# Homo sapiens Sodium- and chloride-dependent glycine transporter 1 (SLC6A9)

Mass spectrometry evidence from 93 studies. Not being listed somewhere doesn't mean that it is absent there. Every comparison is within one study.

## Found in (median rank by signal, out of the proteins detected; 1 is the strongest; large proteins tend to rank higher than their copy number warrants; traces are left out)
* differentiated neural progenitor cells [rank 950 of 5900 (1 study)]
* brainstem [rank 950 of 4000 (1 study)]
* MFM223 and MDA-MB-231 cells [rank 1400 of 6900 (1 study)]
* substantia nigra [rank 1200 of 4800 (3 studies, 1000 to 1700)]
* olfactory bulb [rank 1300 of 3300 (1 study)]
* brain [rank 2100 of 5500 (2 studies, 1700 to 2400)]
* pancreatic cancer cells [rank 1800 of 4000 (1 study)]
* white matter [rank 1800 of 3600 (1 study)]
* cerebellum [rank 1900 of 3700 (4 studies, 1200 to 2300)]
* granulosa cells [rank 2400 of 5700 (1 study)]
* skeletal muscle fibers [rank 1900 of 3200 (1 study)]
* PSN1 cells [rank 3200 of 8900 (1 study)]
* A673 cells [rank 2700 of 5900 (2 studies, 1200 to 4200)]
* cerebral cortex [rank 2600 of 5200 (2 studies)]
* CaOV3 cells [rank 2700 of 5000 (1 study)]
* CA1 region of hippocampus [rank 2800 of 5300 (1 study)]
* OV231 cells [rank 3400 of 7200 (1 study)]
* H460 cells [rank 3400 of 6500 (1 study)]
* glioblastoma [rank 4000 of 8300 (2 studies, 2500 to 5400)]
* MDA-MB-468 cells [rank 4200 of 8800 (2 studies, 3900 to 4600)]
* entorhinal cortex [rank 3200 of 4800 (1 study)]
* hippocampus [rank 3300 of 5300 (1 study)]
* U2OS cells [rank 3800 of 6400 (1 study)]
* perirhinal cortex [rank 3400 of 4900 (1 study)]
* HEL cells [rank 3600 of 5500 (1 study)]
* hippocampal graft (Homo sapiens with Mus musculus) [rank 4300 of 7600 (1 study)]
* prefrontal cortex [rank 4700 of 8500 (1 study)]
* MCF10A cells [rank 4000 of 6300 (1 study)]
* HT-1080 cells [rank 4800 of 8900 (1 study)]
* D283 Med cells [rank 5000 of 9600 (1 study)]
* LNCaP cells [rank 4500 of 7600 (2 studies, 3000 to 6100)]
* MCF7 cells [rank 4900 of 8900 (1 study)]
* Hs 578T cells [rank 4000 of 5800 (1 study)]
* Huh7 cells [rank 5300 of 8600 (2 studies, 3300 to 7400)]
* HepG2 cells [rank 5500 of 8700 (2 studies, 4800 to 6200)]
* iPSC-derived neurons [rank 5100 of 7600 (2 studies, 4700 to 5600)]
* HaCaT cells [rank 5600 of 9000 (2 studies, 4900 to 6300)]
* SW1463 cells [rank 5800 of 8600 (1 study)]
* NCI-H660 cells [rank 6300 of 9500 (1 study)]
* 1321N1 cells [rank 7400 of 11000 (1 study)]

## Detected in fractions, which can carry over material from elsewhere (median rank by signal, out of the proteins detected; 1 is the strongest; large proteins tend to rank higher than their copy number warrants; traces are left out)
* myeloma cell lines, cell surface [rank 210 of 850 (1 study)]
* HaCaT cells, cell surface [rank 250 of 1100 (1 study)]
* BJAB cells, cell surface [rank 240 of 940 (1 study)]
* MM.1S cells, cell surface [rank 470 of 2900 (1 study)]
* HF-TERT fibroblasts, cell surface (Homo sapiens with human cytomegalovirus) [rank 430 of 1700 (1 study)]
* AMO-1 cells, cell surface [rank 600 of 2600 (3 studies, 350 to 650)]
* SUP-B15 cells, cell surface [rank 580 of 2300 (1 study)]
* RPMI 8226 cells, cell surface [rank 670 of 2900 (2 studies, 480 to 850)]
* TOM-1 cells, cell surface [rank 600 of 2300 (1 study)]
* lung adenocarcinoma cell lines, membranes [rank 610 of 2200 (1 study)]
* iPSC-derived astrocytes, extracellular vesicles [rank 690 of 2700 (1 study)]
* T128 cells, cell surface [rank 810 of 2800 (1 study)]
* L363 cells, cell surface [rank 850 of 3000 (1 study)]
* A549 cells, early endosomes (Homo sapiens with Influenza A virus) [rank 1600 of 7400 (1 study)]
* A549 cells, late endosomes (Homo sapiens with Influenza A virus) [rank 2100 of 7200 (1 study)]

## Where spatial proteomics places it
* plasma membrane [HCC827 cells, NCI-H322 cells, U251 cells, HEK293 cells, SGBS preadipocytes, iNeurons]

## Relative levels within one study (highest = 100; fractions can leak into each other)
* stomach cancer cell lines 100, upper aerodigestive tract cancer cell lines 82, urinary tract cancer cells 56, breast cancer cell lines 53, down to skin cancer cell lines 18
* HCC70 cells 100, BT-549 cells 62, HCC1569 cells 61, HCC1187 cells 53, down to MCF7 cells 26
* BT-549 cells 100, SUM185PE cells 81, MDA-MB-468 cells 79, MDA-MB-453 cells 64, down to MDA-MB-231 cells 31
* SUP-B15 cells cell surface 100, TOM-1 cells cell surface 89, SEM cells cell surface 72, RS4;11 cells cell surface 50, down to EBV B lymphoblastoid cells cell surface 12
* SUP-B15 cells 100, NALM-6 cells 87, LC4-1 cells 72, MHH-CALL-3 cells 63, down to MOLT-17 cells 5

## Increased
* 3D culture vs 2D adherent culture, control shGFP cells — human A673 Ewing sarcoma cells — 1.4x (n=3)
* ancestral SARS-CoV-2 (3 days) vs UV-inactivated ancestral virus — human Calu-3 lung adenocarcinoma cells — 1.4x (n=3)
* ancestral SARS-CoV-2 (3 days) vs not infected — human Calu-3 lung adenocarcinoma cells — 1.4x (n=3)
* alpha variant SARS-CoV-2 (3 days) vs not infected — human Calu-3 lung adenocarcinoma cells — 1.3x (n=3)
* doxycycline-induced EWSR1-FLI1 knockdown vs untreated — human CHLA-10 Ewing sarcoma cells with doxycycline-inducible EWSR1-FLI1 shRNA — 1.7x (n=3)
* STOML2 knockout vs wild type — mitochondria isolated from cultured human cells — 1.7x (n=3)
* late basophilic stage vs proerythroblast/early basophilic stage — FACS-sorted erythroid cells from in vitro differentiation of human CD34+ hematopoietic stem and progenitor cells — 2.5x (n=4)
* polychromatophilic stage vs late basophilic stage — FACS-sorted erythroid cells from in vitro differentiation of human CD34+ hematopoietic stem and progenitor cells — 2x (n=4)
* cerebral amyloid angiopathy vs non-demented controls (Braak 0-3) — frontal cortex tissue homogenates from human donors — 1.7x (n=5)
* SDHA knockout vs control — human HEK293 cells — 2.8x (n=3)
* hypoxia (1% O2, 1 week) vs normoxia (21% O2) — human HEK293 wild-type cells — 3.2x (n=3)
* doxycycline-induced wild-type AFG3L2 vs uninduced (DMSO) — human HEK cells with inducible His-tagged AFG3L2 — 2.9x (n=5)
* doxycycline-induced AFG3L2 E408Q vs uninduced (DMSO) — human HEK cells with inducible His-tagged AFG3L2 — 2.3x (n=5)
* doxycycline-induced wild-type SPG7 vs uninduced (DMSO) — human HEK cells with inducible His-tagged SPG7 — 2.4x (n=5)
* doxycycline-induced SPG7 E409Q vs uninduced (DMSO) — human HEK cells with inducible His-tagged SPG7 — 4.8x (n=5)
* 10 mM FAC vs untreated — human Huh7 hepatoma cells — 2x (n=4)
* 10 mM FAC with copper vs untreated — human Huh7 hepatoma cells — 2x (n=4)
* DMAG-17 (3 days) vs untreated — proliferative early-passage human IMR90 lung fibroblasts — 2.4x (n=3)
* serum starvation (0.01% FBS, 1 day) vs complete medium — proliferative early-passage human IMR90 lung fibroblasts — 7.9x (n=3)
* day 7 of neuronal induction vs undifferentiated iPSCs — human iPSC-derived cells carrying doxycycline-inducible NGN2, cultured feeder-free — 1.5x (n=3)
* day 14 of neuronal induction vs undifferentiated iPSCs — human iPSC-derived cells carrying doxycycline-inducible NGN2, cultured feeder-free — 2.7x (n=3)
* ATP6V1E1 knockdown vs non-targeting control — lysosomes isolated by Lyso-IP from human K562 CRISPRi cells (total lysosomal extract) — 2.1x (n=3)
* compound T (48 h) vs DMSO — human LNCaP cells — 1.5x (n=3)
* squamous cell carcinoma vs adenocarcinoma — early-stage non-small cell lung cancer tumours — 1.5x (n=32)
* tamoxifen-resistant (TAMR) vs parental, both serum-starved and unstimulated — human MCF7 breast cancer cells — 1.9x (n=3)
* long-term estrogen deprivation vs parental regular medium — human MCF7 breast cancer cells — 1.5x (n=3)
* IFN-γ (48 h) vs no IFN-γ, both with negative control siRNA — human NCI-H1944 lung adenocarcinoma cells — 1.4x (n=3)
* IFN-γ (48 h) vs no IFN-γ, both with PTP4A1 siRNA — human NCI-H1944 lung adenocarcinoma cells — 1.7x (n=3)
* wheldone (1 µM, 24 h) vs DMSO — human OVCAR3 ovarian cancer cells — 1.8x (n=3)
* compound T (48 h) vs DMSO — human PC3 cells — quantified only in PC3 T (n=3)
* day 3 vs day 0 of neuronal induction, 2D culture — human ReNcell neural stem cells differentiated into neurons — 3.2x (n=2)
* day 8 vs day 0 of neuronal induction, 2D culture — human ReNcell neural stem cells differentiated into neurons — 4.8x (n=2)
* day 18 vs day 0 of neuronal induction, 2D culture — human ReNcell neural stem cells differentiated into neurons — 3.8x (n=2)
* day 3 vs day 0 of neuronal induction, 3D culture — human ReNcell neural stem cells differentiated into neurons — 2x (n=2); this study has 2 more such comparisons
* 10 µM TBBPA vs DMSO (8 days) — in vitro differentiated human SGBS adipocytes — 1.5x (n=4)
* semantic dementia vs non-demented controls — laser-microdissected grey matter of temporal cortex from human post-mortem brain — 2x (n=22)
* chloroquine vs untreated — small extracellular vesicles from human triple-negative breast cancer cells — 1.4x (n=3)

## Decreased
* 22Rv1 prostate cancer cells vs benign RWPE-1 cells, both in MEM — human 22Rv1 prostate cancer cells vs human RWPE-1 benign prostate epithelial cells — 3x (n=3)
* day 43 vs day 0 of differentiation — human cerebral organoids derived from stem cells — 2.4x (n=4)
* day 70 vs day 0 of differentiation — human cerebral organoids derived from stem cells — 1.8x (n=4)
* day 120 vs day 0 of differentiation — human cerebral organoids derived from stem cells — 1.8x (n=4)
* gefitinib-resistant HCC827/GR vs parental HCC827 — human HCC827 lung adenocarcinoma cells — quantified only in HCC827 parental (n=3)
* KRAS G12D vs wild-type KRAS expression — human HEK293 Flp-In T-REx cells with tetracycline-induced KRAS-APEX2 fusion — 2.2x (n=3)
* KRAS G13D vs wild-type KRAS expression — human HEK293 Flp-In T-REx cells with tetracycline-induced KRAS-APEX2 fusion — 1.8x (n=3)
* PRMT6 knockout vs none, both in JMJD5 knockout cells — human HepG2 cells — 1.8x (n=3)
* vaccinia virus infection (18 h) vs mock — human HFFF-TERT fibroblasts, cell-surface glycoprotein enrichment — 1.5x (n=2)
* elesclomol with CuCl2 vs vehicle (DMSO) — human HT-1080 fibrosarcoma cells — 1.7x (n=3)
* replicative senescence vs proliferative cells — human IMR90 lung fibroblasts — 1.9x (n=4)
* day 17 of differentiation vs day 0 — human induced pluripotent stem cells differentiated into keratinocytes in culture — 1.6x (n=5)
* HSV-1 (MOI 1, 5 days) vs mock infection — human iPSC-derived (KOLF2.1J) neurons differentiated for 21 days — 2.4x (n=3)
* erdafitinib-resistant vs parental — human JMSU1 bladder cancer cells — 2.6x (n=3)
* LNCaP prostate cancer cells vs benign RWPE-1 cells, both in MEM — human LNCaP prostate cancer cells vs human RWPE-1 benign prostate epithelial cells — 2.5x (n=3)
* CL1-5 cell line vs CL1-0 cell line — membrane proteins from human lung adenocarcinoma cell lines — quantified only in CL1-0 (n=3)
* hypoxia (1% O2) vs normoxia — mitochondria isolated from human MCF-7 cells — 4.5x
* palbociclib (7 days) vs DMSO, serum-free medium for the last 24 h — human MDA-MB-231 breast cancer cells — 1.3x (n=3)
* 500 nM brequinar (24 h) vs DMSO — human PaTu-8988T pancreatic cancer cells — 1.3x (n=3)
* 5 uM brequinar (24 h) vs DMSO — human PaTu-8988T pancreatic cancer cells — 1.4x (n=3)
* PC3 prostate cancer cells vs benign RWPE-1 cells, both in MEM — human PC3 prostate cancer cells vs human RWPE-1 benign prostate epithelial cells — 1.9x (n=3)
* JNJ-64619178 plus indisulam (96 h) vs DMSO — human PSN1 pancreatic cancer cells — 1.9x (n=8)
* KSFM vs MEM culture medium in RWPE-1 cells — human RWPE-1 benign prostate epithelial cells — 1.8x (n=3)
* DOT1L inhibitor plus EZH2 inhibitor vs DMSO — human SU-DHL-6 diffuse large B cell lymphoma cells — 3.5x (n=4)

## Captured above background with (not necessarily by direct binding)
* anti-PD-L1 proximity biotinylation pull-down vs IgG1 isotype control — streptavidin pull-downs of surface proximity-biotinylated proteins from human BLM melanoma cells — 7.6x (n=3)
* Kir2.1 wild-type BioID vs transmembrane control BioID — BirA*-FLAG bait BioID streptavidin pull-downs from human Flp-In T-REx 293 cells — quantified only in Kir2.1 WT (n=3)
* biotinylated glycoproteins vs non-biotinylated background, parental cells — cell surface of human 293T cells — 59x (n=4)

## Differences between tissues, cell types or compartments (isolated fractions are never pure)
* density fraction 4 (endo-lysosomal-enriched EVs) vs fraction 1 (plasma membrane-enriched EVs) — extracellular vesicles isolated by density gradient from postmortem brain tissue of individuals with Alzheimer's disease — 2.2x higher (n=8)
* density fraction 8 vs fraction 1 — extracellular vesicles isolated by density gradient from postmortem brain tissue of individuals with Alzheimer's disease — 2.5x higher (n=5)
* isolated cerebral vessels vs bulk cortical tissue — cortical brain tissue of healthy adult humans — 6.2x lower (n=4)
* KURAMOCHI vs CAOV3 cells — Homo sapiens — quantified only in CAOV3 (n=6)
* RS4;11 B-ALL cells vs EBV B lymphoblastoid cells — Homo sapiens cell surface — 4.2x higher (n=3)